## Gossypium hirsutum LOC107934392 (Major pollen allergen Ole e 10)

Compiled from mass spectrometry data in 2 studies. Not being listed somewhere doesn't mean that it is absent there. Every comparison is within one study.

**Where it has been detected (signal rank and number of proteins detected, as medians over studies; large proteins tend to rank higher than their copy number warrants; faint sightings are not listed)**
  mature pollen — #110 of 4400 (1 study)
  pollen — #110 of 810 (1 study)
  pollen, binucleate microspore stage — #810 of 4500 (1 study)